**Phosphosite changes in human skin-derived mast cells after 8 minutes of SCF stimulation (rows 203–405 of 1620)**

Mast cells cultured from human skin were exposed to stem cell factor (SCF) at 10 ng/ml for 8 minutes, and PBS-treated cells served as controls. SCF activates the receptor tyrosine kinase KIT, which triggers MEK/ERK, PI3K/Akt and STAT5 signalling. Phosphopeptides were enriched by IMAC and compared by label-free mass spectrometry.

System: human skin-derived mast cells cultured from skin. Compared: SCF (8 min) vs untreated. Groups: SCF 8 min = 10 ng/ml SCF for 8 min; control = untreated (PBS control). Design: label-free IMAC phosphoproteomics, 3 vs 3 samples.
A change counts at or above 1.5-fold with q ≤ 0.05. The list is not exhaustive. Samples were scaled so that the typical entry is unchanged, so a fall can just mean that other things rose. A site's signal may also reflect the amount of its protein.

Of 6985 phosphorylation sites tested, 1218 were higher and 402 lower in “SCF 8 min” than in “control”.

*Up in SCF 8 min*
gene	residue	accession	description	fold_change
NIBAN2	S696	Q96TA1	Protein Niban 2	10-fold
VWA5A	S634	O00534	von Willebrand factor A domain-containing protein 5A	10-fold
ESYT1	S963	Q9BSJ8	Extended synaptotagmin-1	10-fold
CAST	S243	P20810	Calpastatin	9.8-fold
WIZ	S1146	O95785	Protein Wiz	9.7-fold
RAPGEF2	S935	Q9Y4G8	Rap guanine nucleotide exchange factor 2	9.6-fold
NELFE	S51	P18615	Negative elongation factor E	9.6-fold
NOP2	S58	P46087	28S rRNA (cytosine(4447)-C(5))-methyltransferase	9.5-fold
STX7	S126	O15400	Syntaxin-7	9.3-fold
STAT5B	Y699	P51692	Signal transducer and activator of transcription 5B	9.2-fold
HMGN1	S7	P05114	Non-histone chromosomal protein HMG-14	9.2-fold
ELMSAN1	T655	A0A0A0MSU2	ELM2 and SANT domain-containing protein 1	9.1-fold
SLC9A1	S726	P19634	Sodium/hydrogen exchanger 1	9.1-fold
NIBAN2	S641	Q96TA1	Protein Niban 2	9-fold
MAP2K2	S293	P36507	Dual specificity mitogen-activated protein kinase kinase 2	9-fold
VWA5A	S673	O00534	von Willebrand factor A domain-containing protein 5A	9-fold
PPP6R1	S759	Q9UPN7	Serine/threonine-protein phosphatase 6 regulatory subunit 1	8.9-fold
SNTB2	S222	Q13425	Beta-2-syntrophin	8.8-fold
PCIF1	T150	Q9H4Z3	mRNA (2'-O-methyladenosine-N(6)-)-methyltransferase	8.8-fold
LARP1	S774	Q6PKG0	La-related protein 1	8.8-fold
NBEAL2	T1867	Q6ZNJ1	Neurobeachin-like protein 2	8.7-fold
PHIP	S1315	Q8WWQ0	PH-interacting protein	8.7-fold
AKT1S1	S183	Q96B36	Proline-rich AKT1 substrate 1	8.6-fold
PI4K2A	S9	Q9BTU6	Phosphatidylinositol 4-kinase type 2-alpha	8.6-fold
PDCD4	S457	Q53EL6	Programmed cell death protein 4	8.6-fold
SART1	S448	O43290	U4/U6.U5 tri-snRNP-associated protein 1	8.5-fold
KIT	Y568	P10721	Mast/stem cell growth factor receptor Kit	8.3-fold
NUP214	T437	P35658	Nuclear pore complex protein Nup214	8.2-fold
SPECC1L	T69	Q69YQ0	Sperm antigen with calponin homology and coiled-coil domains 1 like	8.2-fold
LBH	S63	Q53QV2	Protein LBH	8.2-fold
NCBP1	S22	Q09161	Nuclear cap-binding protein subunit 1	8.2-fold
RPRD2	S1099	Q5VT52	Regulation of nuclear pre-mRNA domain-containing protein 2	8.1-fold
ARHGEF2	S956	Q92974	Rho guanine nucleotide exchange factor 2	8-fold
NUP98	T670	P52948	Nuclear pore complex protein Nup98-Nup96	7.9-fold
VAPA	S3	Q9P0L0	Vesicle-associated membrane protein-associated protein A	7.9-fold
RAB44	S399	Q7Z6P3	Ras-related protein Rab-44	7.8-fold
BCLAF3	S192	A2AJT9	BCLAF1 and THRAP3 family member 3	7.8-fold
NUP107	S11	P57740	Nuclear pore complex protein Nup107	7.8-fold
CBLL1	S201	Q75N03	E3 ubiquitin-protein ligase Hakai	7.8-fold
GBE1	T6	Q04446	1,4-alpha-glucan-branching enzyme	7.7-fold
CAVIN2	S25	O95810	Caveolae-associated protein 2	7.7-fold
PBRM1	S39	Q86U86	Protein polybromo-1	7.7-fold
mkl1	S191	W0Z7M9	MKL/myocardin-like protein 1	7.7-fold
RPS6KA1	S380	Q15418	Ribosomal protein S6 kinase alpha-1	7.6-fold
PRRC2A	S761	P48634	Protein PRRC2A	7.4-fold
SLC9A1	S796	P19634	Sodium/hydrogen exchanger 1	7.4-fold
PDS5B	S1257	Q9NTI5	Sister chromatid cohesion protein PDS5 homolog B	7.4-fold
PALM2AKAP2	S979	Q9Y2D5	PALM2-AKAP2 fusion protein	7.4-fold
TNIP1	S77	Q15025	TNFAIP3-interacting protein 1	7.3-fold
SMIM1	S27	B2RUZ4	Small integral membrane protein 1	7.3-fold
PPP1R18	S432	Q6NYC8	Phostensin	7.2-fold
SYTL2	S301	Q9HCH5	Synaptotagmin-like protein 2	7.2-fold
UBA1	S13	P22314	Ubiquitin-like modifier-activating enzyme 1	7.2-fold
GBF1	S1785	Q92538	Golgi-specific brefeldin A-resistance guanine nucleotide exchange factor 1	7.1-fold
AHNAK	S511	Q09666	Neuroblast differentiation-associated protein AHNAK	7.1-fold
CIC	S1648	Q96RK0	Protein capicua homolog	7-fold
MAVS	S165	Q7Z434	Mitochondrial antiviral-signaling protein	6.9-fold
ADD1	S12	P35611	Alpha-adducin	6.9-fold
KHDRBS1	S20	Q07666	KH domain-containing, RNA-binding, signal transduction-associated protein 1	6.8-fold
ZC3HC1	S321	Q86WB0	Nuclear-interacting partner of ALK	6.8-fold
TNS1	S1024	Q9HBL0	Tensin-1	6.8-fold
SLMAP	S148	Q14BN4	Sarcolemmal membrane-associated protein	6.8-fold
MEPCE	S152	Q7L2J0	7SK snRNA methylphosphate capping enzyme	6.7-fold
PRAG1	S745	Q86YV5	Inactive tyrosine-protein kinase PRAG1	6.6-fold
ZZEF1	S1518	O43149	Zinc finger ZZ-type and EF-hand domain-containing protein 1	6.5-fold
GAB2	S631	Q9UQC2	GRB2-associated-binding protein 2	6.5-fold
BOD1L1	S2973	Q8NFC6	Biorientation of chromosomes in cell division protein 1-like 1	6.5-fold
EPB41L1	T475	Q9H4G0	Band 4.1-like protein 1	6.5-fold

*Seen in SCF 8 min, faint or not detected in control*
gene_name	site	protein_id	protein	replicates_detected
PNPLA6	S372	Q8IY17	Neuropathy target esterase	3/3
PRKD2	S214	Q9BZL6	Serine/threonine-protein kinase D2	3/3
LNPK	S194	Q9C0E8	Endoplasmic reticulum junction formation protein lunapark	3/3
RPS6KA3/RPS6KA1	T577	P51812	Ribosomal protein S6 kinase alpha-3	3/3
PHACTR4	S150	Q8IZ21	Phosphatase and actin regulator 4	3/3
AHNAK	S5099	Q09666	Neuroblast differentiation-associated protein AHNAK	3/3
TMEM11	S13	P17152	Transmembrane protein 11, mitochondrial	3/3
SCRIB	S1217	A0A0G2JMS7	Protein scribble homolog	3/3
MBP	S112	P02686	Myelin basic protein	3/3
SPAG7	S219	O75391	Sperm-associated antigen 7	3/3
STK17B	S10	O94768	Serine/threonine-protein kinase 17B	3/3
STIM2	S697	Q9P246	Stromal interaction molecule 2	3/3
SRSF7	S175	Q16629	Serine/arginine-rich splicing factor 7	3/3
TSC2	S1130	P49815	Tuberin	3/3
SMARCC2	T548	Q8TAQ2	SWI/SNF complex subunit SMARCC2	3/3
ARHGEF12	S341	Q9NZN5	Rho guanine nucleotide exchange factor 12	3/3
SKAP2	S6	O75563	Src kinase-associated phosphoprotein 2	3/3
MAP3K11	S758	Q16584	Mitogen-activated protein kinase kinase kinase 11	3/3
RCSD1	S105	Q6JBY9	CapZ-interacting protein	3/3
GAB2	Y614	Q9UQC2	GRB2-associated-binding protein 2	3/3
KDM3B	S289	Q7LBC6	Lysine-specific demethylase 3B	3/3
MAP7D1	T51	Q3KQU3	MAP7 domain-containing protein 1	3/3
TAF7	S171	Q15545	Transcription initiation factor TFIID subunit 7	3/3
COBLL1	S821	Q53SF7	Cordon-bleu protein-like 1	3/3
FAM65A	S727	A0A0A0MTL6	Protein FAM65A	3/3
TOM1	T164	O60784	Target of Myb1 membrane trafficking protein	3/3
PHACTR4	S147	Q8IZ21	Phosphatase and actin regulator 4	3/3
NCKAP5L	S577	Q9HCH0	Nck-associated protein 5-like	3/3
TCEB3	S137	A0A024RAC6	Transcription elongation factor B polypeptide 3	3/3
RPS6KA5	S376	O75582	Ribosomal protein S6 kinase alpha-5	3/3
TTC39B	S120	Q5VTQ0	Tetratricopeptide repeat protein 39B	3/3
INPP5D	Y915	Q92835	Phosphatidylinositol 3,4,5-trisphosphate 5-phosphatase 1	3/3
VIM	S51	P08670	Vimentin	3/3
DLC1	S598	Q96QB1	Rho GTPase-activating protein 7	3/3
PHF2/PHF8	S929	O75151	Lysine-specific demethylase PHF2	3/3
LIMA1	S698	Q9UHB6	LIM domain and actin-binding protein 1	3/3
TMF1	S72	P82094	TATA element modulatory factor	3/3
SYMPK	S1173	Q92797	Symplekin	3/3
RAB44	T403	Q7Z6P3	Ras-related protein Rab-44	3/3
CASP2	S157	P42575	Caspase-2	3/3
RPS6KA4	S347	O75676	Ribosomal protein S6 kinase	3/3
GPATCH8	S740	Q9UKJ3	G patch domain-containing protein 8	3/3
GAPVD1	S746	Q14C86	GTPase-activating protein and VPS9 domain-containing protein 1	3/3
SH3BP1	S695	Q9Y3L3	SH3 domain-binding protein 1	3/3
NUP153	S614	P49790	Nuclear pore complex protein Nup153	3/3
OXR1	S307	Q8N573	Oxidation resistance protein 1	3/3
PAK1	S223	Q13153	Serine/threonine-protein kinase PAK 1	3/3
MGA	S1195	Q8IWI9	MAX gene-associated protein	3/3
GRSF1	S335	Q12849	G-rich sequence factor 1	3/3
ELK1	S324	P19419	ETS domain-containing protein Elk-1	3/3
DYNC1LI1	T513	Q9Y6G9	Cytoplasmic dynein 1 light intermediate chain 1	3/3
DNTTIP2	S74	Q5QJE6	Deoxynucleotidyltransferase terminal-interacting protein 2	3/3
MED1	S588	Q15648	Mediator of RNA polymerase II transcription subunit 1	3/3
SP110	S175	Q9HB58	Sp110 nuclear body protein	3/3
MAP4K5	S400	Q9Y4K4	Mitogen-activated protein kinase kinase kinase kinase 5	3/3
TPR	T2137	P12270	Nucleoprotein TPR	3/3
METTL1	S27	Q9UBP6	tRNA (guanine-N(7)-)-methyltransferase	3/3
MAF1	S75	Q9H063	Repressor of RNA polymerase III transcription MAF1 homolog	3/3
ZC3H11B/ZC3H11A	S760	A0A1B0GTU1	Zinc finger CCCH domain-containing protein 11B	3/3
GLYR1	S130	Q49A26	Cytokine-like nuclear factor N-PAC	3/3
C16orf86	S114	Q6ZW13	Uncharacterized protein C16orf86	3/3
ALG3	S11	Q92685	Dol-P-Man:Man(5)GlcNAc(2)-PP-Dol alpha-1,3-mannosyltransferase	3/3
ABCC4	S655	O15439	ATP-binding cassette sub-family C member 4	3/3
NFATC2	S221	Q13469	Nuclear factor of activated T-cells, cytoplasmic 2	3/3
MAP7D1	S70	Q3KQU3	MAP7 domain-containing protein 1	3/3
RIC1	S1017	Q4ADV7	RAB6A-GEF complex partner protein 1	3/3
AGAP1	S605	Q9UPQ3	Arf-GAP with GTPase, ANK repeat and PH domain-containing protein 1	3/3

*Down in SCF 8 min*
gene	site	accession	protein	fold_change
MICAL3	S977	Q7RTP6	[F-actin]-monooxygenase MICAL3	3.4-fold
LIMD1	S272	Q9UGP4	LIM domain-containing protein 1	3.4-fold
PDHA1	S232	P08559	Pyruvate dehydrogenase E1 component subunit alpha, somatic form, mitochondrial	3.4-fold
NHSL3	S862	Q9P206	NHS-like protein 3	3.4-fold
GCSAML	T35	Q5JQS6	Germinal center-associated signaling and motility-like protein	3.3-fold
COBLL1	T284	Q53SF7	Cordon-bleu protein-like 1	3.3-fold
TNS1	S1401	Q9HBL0	Tensin-1	3.3-fold
PHF2	S458	O75151	Lysine-specific demethylase PHF2	3.3-fold
MRGBP	S191	Q9NV56	MRG/MORF4L-binding protein	3.3-fold
EPB41L1	S466	Q9H4G0	Band 4.1-like protein 1	3.2-fold
TBC1D4	S591	O60343	TBC1 domain family member 4	3.2-fold
RABEP1	S410	Q15276	Rab GTPase-binding effector protein 1	3.2-fold
ANKS1A	S647	Q92625	Ankyrin repeat and SAM domain-containing protein 1A	3.2-fold
PLEC	S4396	Q15149	Plectin	3.2-fold
ZNF687	S374	Q8N1G0	Zinc finger protein 687	3.2-fold
PACS1	S495	Q6VY07	Phosphofurin acidic cluster sorting protein 1	3.2-fold
VAV1	S780	P15498	Proto-oncogene vav	3.2-fold
TNS1	S1281	Q9HBL0	Tensin-1	3.1-fold
RAB12	S21	Q6IQ22	Ras-related protein Rab-12	3.1-fold
DOK1	S460	Q99704	Docking protein 1	3.1-fold
SH2B3	S245	Q9UQQ2	SH2B adapter protein 3	3.1-fold
PIKFYVE	S1754	Q9Y2I7	1-phosphatidylinositol 3-phosphate 5-kinase	3.1-fold
HIGD1A	S8	Q9Y241	HIG1 domain family member 1A, mitochondrial	3-fold
THRAP3	S672	Q9Y2W1	Thyroid hormone receptor-associated protein 3	3-fold
RAB44	S745	Q7Z6P3	Ras-related protein Rab-44	3-fold
EIF4G3	S495	O43432	Eukaryotic translation initiation factor 4 gamma 3	3-fold
EPB41L1	S461	Q9H4G0	Band 4.1-like protein 1	3-fold
SPAST	T303	Q9UBP0	Spastin	3-fold
CHD9	S2075	Q3L8U1	Chromodomain-helicase-DNA-binding protein 9	2.9-fold
SH3KBP1	S410	Q96B97	SH3 domain-containing kinase-binding protein 1	2.9-fold
SH2D3C	S22	Q8N5H7	SH2 domain-containing protein 3C	2.9-fold
GIGYF2	S23	Q6Y7W6	PERQ amino acid-rich with GYF domain-containing protein 2	2.9-fold
PHACTR2	S237	O75167	Phosphatase and actin regulator	2.9-fold
CEBPE	S204 and/or Y207	Q15744	CCAAT/enhancer-binding protein epsilon	2.9-fold
PTGER4	S245	P35408	Prostaglandin E2 receptor EP4 subtype	2.9-fold
SEMA4D	S788	Q92854	Semaphorin-4D	2.9-fold
DDX24	S295	Q9GZR7	ATP-dependent RNA helicase DDX24	2.9-fold
PAXBP1	S262	Q9Y5B6	PAX3- and PAX7-binding protein 1	2.9-fold
RANBP1	S188	P43487	Ran-specific GTPase-activating protein	2.8-fold
APPL1	S401	Q9UKG1	DCC-interacting protein 13-alpha	2.8-fold
ARHGAP45	S23	Q92619	Rho GTPase-activating protein 45	2.8-fold
SRCAP	S2757	A0A0A0MS59	Helicase SRCAP	2.8-fold
SRRM2	S1975	Q9UQ35	Serine/arginine repetitive matrix protein 2	2.8-fold
SPTBN1	S2341	Q01082	Spectrin beta chain, non-erythrocytic 1	2.8-fold
MME	S713	P08473	Neprilysin	2.8-fold
MARK2	S456	Q7KZI7	Serine/threonine-protein kinase MARK2	2.8-fold
FCHO2	S394	Q0JRZ9	F-BAR domain only protein 2	2.8-fold
ARHGEF40	S986	Q8TER5	Rho guanine nucleotide exchange factor 40	2.8-fold
RNF214	S511	Q8ND24	RING finger protein 214	2.7-fold
RALGAPB	T379	Q86X10	Ral GTPase-activating protein subunit beta	2.7-fold
GLYR1	S158	Q49A26	Cytokine-like nuclear factor N-PAC	2.7-fold
KIF13B	S1410	Q9NQT8	Kinesin-like protein KIF13B	2.7-fold
FYB1	S573	O15117	FYN-binding protein 1	2.7-fold
KIF13B	S1644	Q9NQT8	Kinesin-like protein KIF13B	2.7-fold
EIF4G2	S395	P78344	Eukaryotic translation initiation factor 4 gamma 2	2.7-fold
LYST	S2676	Q99698	Lysosomal-trafficking regulator	2.7-fold
HECTD1	S1571	Q9ULT8	E3 ubiquitin-protein ligase HECTD1	2.7-fold
PIK3C2B	S13	O00750	Phosphatidylinositol 4-phosphate 3-kinase C2 domain-containing subunit beta	2.7-fold
SH3KBP1	S587	Q96B97	SH3 domain-containing kinase-binding protein 1	2.6-fold
CLSPN	T550	Q9HAW4	Claspin	2.6-fold
LAT2	S135	Q9GZY6	Linker for activation of T-cells family member 2	2.6-fold
VIM	S55	P08670	Vimentin	2.6-fold
RAB11FIP1	S529	Q6WKZ4	Rab11 family-interacting protein 1	2.6-fold
ABI2	S368	Q9NYB9	Abl interactor 2	2.6-fold
CD44	T726	P16070	CD44 antigen	2.6-fold
LCP2	S207	Q13094	Lymphocyte cytosolic protein 2	2.6-fold
SENP6	S352	Q9GZR1	Sentrin-specific protease 6	2.6-fold
SRSF1	S199	Q07955	Serine/arginine-rich splicing factor 1	2.6-fold